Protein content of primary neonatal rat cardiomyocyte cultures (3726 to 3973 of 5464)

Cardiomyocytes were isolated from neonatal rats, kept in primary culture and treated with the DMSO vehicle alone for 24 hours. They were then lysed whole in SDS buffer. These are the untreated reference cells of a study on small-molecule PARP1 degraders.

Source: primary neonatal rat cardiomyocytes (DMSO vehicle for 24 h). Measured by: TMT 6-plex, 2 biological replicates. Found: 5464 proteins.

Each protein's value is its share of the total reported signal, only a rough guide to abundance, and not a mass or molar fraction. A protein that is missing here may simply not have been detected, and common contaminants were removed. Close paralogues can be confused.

gene name,accession,protein,amount (ppm)
Bud31,O70454,Protein BUD31 homolog,28
Mcc,F1LZS6,F1LZS6_RAT Protein LOC100909795,28
Rad21,Q4KLH7,Q4KLH7_RAT Protein Rad21,28
Thada,D3ZVT2,D3ZVT2_RAT Protein Thada,28
Trmt6,D3ZVK3,D3ZVK3_RAT Protein Trmt6,28
Ado,D3ZD29,D3ZD29_RAT Protein Ado,28
Casp3,P55213,Caspase-3,28
Atp6ap1,O54715,V-type proton ATPase subunit S1,28
Arap1,F1LM60,F1LM60_RAT Protein Arap1,28
Irs2,F1MAL5,F1MAL5_RAT Protein Irs2,28
Inpp5j,Q9JMC1,"Phosphatidylinositol 4,5-bisphosphate 5-phosphatase A",28
Rhob,P62747,Rho-related GTP-binding protein RhoB,28
Map3k5,D3ZW27,D3ZW27_RAT Protein Map3k5,28
Pdcd2l,D3ZSC2,D3ZSC2_RAT Protein Pdcd2l,28
F1M118,F1M118,##F1M118_RAT ##Protein Dst,28
Ppip5k1,P0C644,Inositol hexakisphosphate and diphosphoinositol-pentakisphosphate kinase 1,28
Fndc3a,D3ZEA0,"D3ZEA0_RAT Fibronectin type III domain containing 3a (Predicted), isoform CRA_a",28
A630007B06Rik,D3Z9Y0,D3Z9Y0_RAT Protein A630007B06Rik,28
Kifap3,D3ZWA5,D3ZWA5_RAT Protein Kifap3,28
Ica1,Q63054,Islet cell autoantigen 1,28
Pdlim2,Q6AYD6,PDZ and LIM domain protein 2,27
Pole3,Q642A5,DNA polymerase epsilon subunit 3,27
Tor1aip2,Q6P752,Torsin-1A-interacting protein 2,27
Prmt10,D3ZDR5,D3ZDR5_RAT Protein Prmt10,27
Hscb,D3ZME7,D3ZME7_RAT Protein Hscb,27
Rab23,D3ZRM5,D3ZRM5_RAT Protein Rab23,27
LOC100910210,B1WC56,B1WC56_RAT Nola2 protein,27
Septin4,E9PST0,E9PST0_RAT Protein Sept4,27
Wdr20,D3ZVJ9,D3ZVJ9_RAT Protein Wdr20a,27
Kirrel1,Q6X936,Kin of IRRE-like protein 1,27
Gtf2a2,O08950,Transcription initiation factor IIA subunit 2,27
Lsm14b,D3ZU15,D3ZU15_RAT Protein Lsm14b,27
Htatip2,B0BNF8,Protein HTATIP2,27
Cdk16,Q68G39,Q68G39_RAT Cyclin-dependent kinase 16,27
Acad11,B3DMA2,Acyl-CoA dehydrogenase family member 11,27
Smchd1,D4AAG8,D4AAG8_RAT Protein Smchd1,27
Tmem70,D3Z946,D3Z946_RAT Protein Tmem70,27
Lacc1,D3ZCR0,D3ZCR0_RAT Protein Lacc1,27
Colec12,Q4V885,Collectin-12,27
Faim,Q8R5H8,Fas apoptotic inhibitory molecule 1,27
Hat1,Q5M939,Histone acetyltransferase type B catalytic subunit,27
Snrpg,B5DEP7,B5DEP7_RAT Protein LOC100911683,27
Fam162a,Q4QQV3,Protein FAM162A,27
A0JPQ7,A0JPQ7,Uncharacterized protein C19orf47 homolog,27
Eipr1,Q5PPK9,EARP and GARP complex-interacting protein 1,27
Apol9a,Q5XIB6,Q5XIB6_RAT Apolipoprotein L 9a,27
Dctn6,D4ADD8,"D4ADD8_RAT Dynactin 6 (Predicted), isoform CRA_b",27
Xrcc5,G3V817,G3V817_RAT Protein Xrcc5,27
Pik3r1,F1LNG5,F1LNG5_RAT Phosphatidylinositol 3-kinase regulatory subunit alpha,27
Osgepl1,Q4V7F3,"tRNA N6-adenosine threonylcarbamoyltransferase, mitochondrial",27
P3h4,Q64375,Endoplasmic reticulum protein SC65,27
Cab39,D3ZJ77,"D3ZJ77_RAT Calcium binding protein 39 (Predicted), isoform CRA_a",27
Armcx2,Q642B5,"Q642B5_RAT Armadillo repeat containing, X-linked 2",27
Ssr2,B5DEQ0,B5DEQ0_RAT Protein Ssr2,27
Pwp1,D4A1H8,D4A1H8_RAT Protein Pwp1,27
Tpd52l1,Q499Q2,Q499Q2_RAT Protein Tpd52l1,27
Zfyve1,D4A3T4,D4A3T4_RAT Protein Zfyve1,27
RGD1305350,D3ZLT7,D3ZLT7_RAT Protein RGD1305350,27
Mfsd1,D3ZV75,D3ZV75_RAT Protein Mfsd1,27
RGD1564148,M0R5D2,M0R5D2_RAT Protein RGD1564148,27
Crlf3,M0RDG7,M0RDG7_RAT Protein Crlf3,27
Lpcat1,Q1HAQ0,Lysophosphatidylcholine acyltransferase 1,27
Ces2a,Q8K3R0,Pyrethroid hydrolase Ces2a,27
Amph,O08838,Amphiphysin,27
Rabif,Q08326,Guanine nucleotide exchange factor MSS4,27
RGD1311345,F7FM32,F7FM32_RAT Protein RGD1311345,27
Nadk2,Q1HCL7,"NAD kinase 2, mitochondrial",27
Exoc1,F1LQN9,F1LQN9_RAT Protein Sec3l1,27
Jam3,Q68FQ2,Junctional adhesion molecule C,27
Numbl,A1L1I3,Numb-like protein,27
Dlc1,Q63744,Rho GTPase-activating protein 7,27
S100a6,P05964,Protein S100-A6,27
Hdac2,F7ENH8,F7ENH8_RAT Histone deacetylase,27
Srpk2,B1WBT4,B1WBT4_RAT Protein Srpk2,27
RGD1562037,F1M6T3,F1M6T3_RAT Protein RGD1562037,27
Smad4,O70437,Mothers against decapentaplegic homolog 4,27
Tkfc,Q4KLZ6,Triokinase/FMN cyclase,26
Fars2,Q6AYQ3,"Phenylalanine--tRNA ligase, mitochondrial",26
Aamp,G3V7V2,G3V7V2_RAT Angio-associated migratory protein (Predicted),26
Ddx27,B1H269,B1H269_RAT Ddx27 protein,26
Cdc27,Q4V8A2,Cell division cycle protein 27 homolog,26
Ralb,P36860,Ras-related protein Ral-B,26
Rbm4b,Q64LC9,RNA-binding protein 4B,26
Gabarapl2,P60522,Gamma-aminobutyric acid receptor-associated protein-like 2,26
LOC100911860,D3ZL95,D3ZL95_RAT Ubiquitin carboxyl-terminal hydrolase,26
Naglu,D3ZZL3,D3ZZL3_RAT Protein Naglu,26
Picalm,E9PTD2,E9PTD2_RAT Phosphatidylinositol-binding clathrin assembly protein,26
Hes5,Q03062,Transcription factor HES-5,26
Src,Q9WUD9,Proto-oncogene tyrosine-protein kinase Src,26
Smarca2,E9PTG1,E9PTG1_RAT Protein Smarca2,26
Lsm12,D4A8G0,D4A8G0_RAT Protein Lsm12,26
Chchd2,M0R785,M0R785_RAT Protein Chchd2,26
Gga3,D3ZHG8,"D3ZHG8_RAT Golgi associated, gamma adaptin ear containing, ARF binding protein 3 (Predicted)",26
Mtmr2,D3ZA31,"D3ZA31_RAT Myotubularin related protein 2 (Predicted), isoform CRA_b",26
Eri1,Q5FVR4,3'-5' exoribonuclease 1,26
Prag1,D3ZMK9,Inactive tyrosine-protein kinase PRAG1,26
Kalrn,P97924,Kalirin,26
Atxn7l3b,D3ZFQ1,D3ZFQ1_RAT Protein Atxn7l3b,26
Zdhhc13,E9PU37,E9PU37_RAT Palmitoyltransferase,26
Ptpn13,G3V9S3,##G3V9S3_RAT ##Protein Ptpn13,26
Mtmr6,D3ZC22,"D3ZC22_RAT Myotubularin related protein 6 (Predicted), isoform CRA_a",26
Erlin1,B1WBY7,B1WBY7_RAT ER lipid raft associated 1,26
Nck2,D4A3M8,D4A3M8_RAT Non-catalytic region of tyrosine kinase adaptor protein 2 (Predicted),26
Grhpr,B0BN46,B0BN46_RAT Grhpr protein,26
Yif1a,B0BMV4,B0BMV4_RAT Protein Yif1a,26
Arhgap23,F1M2D4,F1M2D4_RAT Protein Arhgap23,26
Cpne9,Q5BJS7,Copine-9,26
Tacc2,D4A858,D4A858_RAT Protein Tacc2,26
Armc6,F7F1L0,F7F1L0_RAT Protein Armc6,26
Pnpla6,M0R715,M0R715_RAT Protein Pnpla6,26
Eif3m,D3ZAZ0,D3ZAZ0_RAT Eukaryotic translation initiation factor 3 subunit M,26
Ptpn9,Q641Z2,Tyrosine-protein phosphatase non-receptor type 9,26
Cyld,Q66H62,Ubiquitin carboxyl-terminal hydrolase CYLD,26
Chd2,D4AD08,D4AD08_RAT Chromodomain helicase DNA binding protein 2 (Predicted),26
Rnf25,D3ZQ26,D3ZQ26_RAT Protein Rnf25,26
Cwc27,Q5XIB2,Spliceosome-associated protein CWC27 homolog,26
Mbnl1,F1M9N4,F1M9N4_RAT Protein Mbnl1,26
Gopc,B4F775,B4F775_RAT Golgi associated PDZ and coiled-coil motif containing,26
Bcat1,P54690,"Branched-chain-amino-acid aminotransferase, cytosolic",26
Sbf1,M0RAP5,M0RAP5_RAT Protein Sbf1,26
Habp2,Q6L711,Factor VII-activating protease,26
Crabp1,P62966,Cellular retinoic acid-binding protein 1,26
Mgmt,P24528,Methylated-DNA--protein-cysteine methyltransferase,26
Tbc1d17,B1H264,B1H264_RAT Protein Tbc1d17,26
Sec11c,Q9WTR7,Signal peptidase complex catalytic subunit SEC11C,26
Mgp,P08494,Matrix Gla protein,26
F13a1,O08619,Coagulation factor XIII A chain,26
Bax,G3V8T9,G3V8T9_RAT Apoptosis regulator BAX,26
Mtmr1,D3ZKK5,D3ZKK5_RAT Protein Mtmr1,26
Gde1,Q9JL55,Glycerophosphodiester phosphodiesterase 1,26
Ubqln4,D4A3P1,D4A3P1_RAT Protein Ubqln4,26
Dcun1d1,D3ZRV0,D3ZRV0_RAT DCN1-like protein,26
Rac2,Q5U1Y2,Q5U1Y2_RAT Protein Rac2,26
Cbr4,Q7TS56,3-oxoacyl-[acyl-carrier-protein] reductase,26
Sypl1,Q66H18,Q66H18_RAT Protein Sypl1,26
Fam136a,B0BN94,Protein FAM136A,26
Ppp6r1,D3ZG37,D3ZG37_RAT Protein Ppp6r1,26
Stard5,D3ZN38,D3ZN38_RAT Protein Stard5,25
Pard3,Q9Z340,Partitioning defective 3 homolog,25
Rnf214,D3ZND2,D3ZND2_RAT Protein Rnf214,25
Tor1b,Q2M2S1,Q2M2S1_RAT Protein Tor1b,25
LOC100911302,F1LRC6,F1LRC6_RAT Protein LOC100911302,25
Emc4,D4A0W1,D4A0W1_RAT Protein Emc4,25
Mlf2,D3ZPN3,"D3ZPN3_RAT Myeloid leukemia factor 2 (Predicted), isoform CRA_a",25
Lrsam1,D3ZI42,D3ZI42_RAT Protein Lrsam1,25
Prps2,P09330,Ribose-phosphate pyrophosphokinase 2,25
Phip,F1M3B3,F1M3B3_RAT Protein Phip,25
Man1a1,G3V9N9,"G3V9N9_RAT Mannosidase 1, alpha (Predicted), isoform CRA_a",25
Abcb10,Q5FVL8,"Q5FVL8_RAT ATP-binding cassette, sub-family B (MDR/TAP), member 10",25
Vps33a,Q63615,Vacuolar protein sorting-associated protein 33A,25
Timm17a,O35092,Mitochondrial import inner membrane translocase subunit Tim17-A,25
Fgf1,P61149,Fibroblast growth factor 1,25
Rusf1,Q499P8,RUS family member 1,25
Klhdc4,D3ZU48,D3ZU48_RAT Protein Klhdc4,25
LOC100910831,B2RYC4,B2RYC4_RAT Protein LOC100910831,25
Pycr1,D3ZXI0,D3ZXI0_RAT Pyrroline-5-carboxylate reductase,25
Ace,P47820,Angiotensin-converting enzyme,25
Mad1l1,D3ZIV3,D3ZIV3_RAT Protein Mad1l1,25
Vps53,D3ZPE5,D3ZPE5_RAT Protein Vps53,25
Ap1s2,B2GV08,"B2GV08_RAT Adaptor-related protein complex 1, sigma 2 subunit (Predicted), isoform CRA_a",25
Tomm22,Q75Q41,Mitochondrial import receptor subunit TOM22 homolog,25
Cbr3,B2GV72,Carbonyl reductase [NADPH] 3,25
Rps26,P62856,Small ribosomal subunit protein eS26,25
Ptpra,Q03348,Receptor-type tyrosine-protein phosphatase alpha,25
Thoc6,Q6AY87,THO complex subunit 6 homolog,25
Psmb10,Q4KM35,Proteasome subunit beta type-10,25
Trappc3,Q5U1Z2,Trafficking protein particle complex subunit 3,25
Fbxo7,Q68FS3,F-box only protein 7,25
Frem2,D3ZG74,D3ZG74_RAT Protein Frem2,25
Heatr5a,F1LSK5,F1LSK5_RAT Protein Heatr5a,25
H2az1,P0C0S7,Histone H2A.Z,25
Rab4b,P51146,Ras-related protein Rab-4B,25
Gbp5,F1M9F6,F1M9F6_RAT Protein Gbp5,25
LOC100909715,D4A3X1,D4A3X1_RAT Protein LOC100909715,25
Ube2g2,B2RYD0,B2RYD0_RAT Protein Ube2g2,25
Col2a1,P05539,Collagen alpha-1(II) chain,25
Ppt2,O70489,Lysosomal thioesterase PPT2,25
Nipsnap3b,Q5M949,Q5M949_RAT Nipsnap homolog 3A (C. elegans),25
Zc3h11a,F7FJW4,F7FJW4_RAT Protein Zc3h11a,25
Vps28,B5DEN9,Vacuolar protein sorting-associated protein 28 homolog,25
Apod,P23593,Apolipoprotein D,25
Naprt,Q6XQN1,Nicotinate phosphoribosyltransferase,25
Mrpl50,D3ZYL4,D3ZYL4_RAT Mitochondrial ribosomal protein L50 (Predicted),25
Pcmtd2,D3ZY20,D3ZY20_RAT Protein Pcmtd2,25
Abcb1b,G3V9J6,G3V9J6_RAT Protein Abcb1b,25
LOC100909580,G3V7N6,G3V7N6_RAT Protein LOC100909580,25
Dnajc28,Q6AYG2,"Q6AYG2_RAT DnaJ (Hsp40) homolog, subfamily C, member 28",25
Camsap2,D4AEC2,Calmodulin-regulated spectrin-associated protein 2,25
Slc39a8,Q5FVQ0,Metal cation symporter ZIP8,24
Mycbp,D4A7F2,D4A7F2_RAT Protein Mycbp,24
Fer,P09760,Tyrosine-protein kinase Fer,24
Mrc1,D3ZD31,"D3ZD31_RAT Mannose receptor, C type 1 (Predicted)",24
Whsc1l1,D3ZK47,D3ZK47_RAT Protein Whsc1l1,24
Kif3a,F1LQZ3,F1LQZ3_RAT Protein Kif3a,24
Osbpl9,F1LRE5,F1LRE5_RAT Oxysterol-binding protein,24
Trim59,B5DF13,B5DF13_RAT Protein Trim59,24
Mios,D3Z9C0,D3Z9C0_RAT Protein Mios,24
Nptn,P97546,Neuroplastin,24
Foxk1,D3ZU55,D3ZU55_RAT Protein Foxk1,24
Frg1l1,D3ZRG9,D3ZRG9_RAT Protein Frg1l1,24
Steap4,Q4V8K1,Metalloreductase STEAP4,24
Stx7,O70257,Syntaxin-7,24
Srsf11,Q4KLK1,Q4KLK1_RAT Protein Srsf11,24
Cpsf1,D4A0H5,"D4A0H5_RAT Cleavage and polyadenylation specific factor 1, 160kDa (Predicted), isoform CRA_a",24
Nup85,Q4QQS8,Nuclear pore complex protein Nup85,24
Nrbp2,D3ZA69,D3ZA69_RAT Protein Nrbp2,24
Athl1,D3ZY02,D3ZY02_RAT Protein Athl1,24
M0RAU4,M0RAU4,M0RAU4_RAT Uncharacterized protein,24
Ikbkb,G3V8H5,"G3V8H5_RAT Inhibitor of kappaB kinase beta, isoform CRA_b",24
Yipf3,Q6TUD4,Protein YIPF3,24
Sh2b1,Q62985,SH2B adapter protein 1,24
Oasl2,Q5MYT9,2'-5'-oligoadenylate synthase-like protein 2,24
Slc25a25,Q8K3P6,Mitochondrial adenyl nucleotide antiporter SLC25A25,24
Piezo1,Q0KL00,Piezo-type mechanosensitive ion channel component 1,24
Sh3bp1,D3ZFJ3,SH3 domain-binding protein 1,24
Mtfp1,Q5XIG9,Q5XIG9_RAT Mitochondrial protein 18 kDa,24
Tmco1,Q5I0H4,Calcium load-activated calcium channel,24
Lsm14a,B2GV58,B2GV58_RAT Lsm14a protein,24
Trappc13,Q5M887,Trafficking protein particle complex subunit 13,24
Nedd4l,F1LRN8,F1LRN8_RAT E3 ubiquitin-protein ligase,24
Oasl,G3V645,2'-5'-oligoadenylate synthase-like protein 1,24
Ifit1lb,F1M375,F1M375_RAT Protein Ifit1lb,24
Ccdc8,P62521,Coiled-coil domain-containing protein 8,24
Creb1,P15337,Cyclic AMP-responsive element-binding protein 1,24
Ndrg3,Q6AYR2,Protein NDRG3,24
Las1l,F7FJR8,F7FJR8_RAT Protein Las1l,24
Rab3ip,Q62739,Rab-3A-interacting protein,24
Noct,Q9ET55,Nocturnin,24
Pptc7,D4A520,D4A520_RAT Protein Pptc7,24
Capn7,E9PU30,E9PU30_RAT Protein Capn7,24
Mrpl47,Q3B8R7,Q3B8R7_RAT Mitochondrial ribosomal protein L47,24
Prpsap2,O08618,Phosphoribosyl pyrophosphate synthase-associated protein 2,24
Fzd1,Q08463,Frizzled-1,23
Yy1,Q8CHJ4,Q8CHJ4_RAT Protein Yy1,23
Ccdc91,Q6AY97,Coiled-coil domain-containing protein 91,23
Rpf2,B0BN82,B0BN82_RAT Brix domain containing 1,23
Kcnq1,Q9Z0N7,Potassium voltage-gated channel subfamily KQT member 1,23
Myh2,G3V6E1,G3V6E1_RAT Uncharacterized protein,23
Yars2,Q5I0L3,"Tyrosine--tRNA ligase, mitochondrial",23
Aars2,D3ZX08,"Alanine--tRNA ligase, mitochondrial",23
Cyp1b1,Q64678,Cytochrome P450 1B1,23
Ssr3,Q08013,Translocon-associated protein subunit gamma,23
Ralgapb,P86410,Ral GTPase-activating protein subunit beta,23
Cirh1a,Q5I0C9,"Q5I0C9_RAT Cirrhosis, autosomal recessive 1A (Human)",23
Commd7,Q499V0,Q499V0_RAT COMM domain containing 7,23
Urgcp,F1M5F4,F1M5F4_RAT Protein Urgcp,23
Sipa1l2,Q5JCS6,Signal-induced proliferation-associated 1-like protein 2,23
Mgst3,D4ADS4,D4ADS4_RAT Protein Mgst3,23